**Streptomyces albus J1074 mycelia: phosphoablative CslA T17A mutant versus wild type**

CslA is a cellulose synthase-like glycosyltransferase that sits at Streptomyces hyphal tips and makes a beta-glucan polymer that reinforces the growing cell wall. It works together with the copper radical oxidase GlxA. CslA was found hyperphosphorylated on threonine 17 when the kinase PknB was deleted, so PknB affects this site, probably indirectly, rather than simply adding the phosphate. The compared strain carries a T17A substitution, which prevents phosphorylation at this site and was reported to abolish beta-glucan production at hyphal tips and to make the bacterium sensitive to lysozyme.

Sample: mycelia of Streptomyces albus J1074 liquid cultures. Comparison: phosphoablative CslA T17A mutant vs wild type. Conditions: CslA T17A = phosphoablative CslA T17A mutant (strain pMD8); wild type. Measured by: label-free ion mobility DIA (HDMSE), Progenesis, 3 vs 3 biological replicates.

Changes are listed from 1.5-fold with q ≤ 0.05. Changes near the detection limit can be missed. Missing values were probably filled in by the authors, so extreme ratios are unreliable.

Of 1737 proteins compared, 2 were higher and 1 lower in “CslA T17A” than in “wild type”.

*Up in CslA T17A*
id	description	factor	replicates_agreeing
WP_086014577.1	hypothetical protein	9-fold	3/3
WP_003950163.1	GntR family transcriptional regulator	5.3-fold	3/3

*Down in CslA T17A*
id	name	factor	replicates_agreeing
WP_008411999.1	hypothetical protein	3.2-fold	3/3

Blocking CslA phosphorylation changes very little of the proteome: one uncharacterized protein rises about nine-fold and a GntR-family transcriptional regulator about five-fold, while another uncharacterized protein falls about three-fold. None of these is an obvious cell-wall or glucan-synthesis enzyme. The mutant is a single engineered strain, so a few of these differences could be specific to that isolate rather than to the loss of phosphorylation.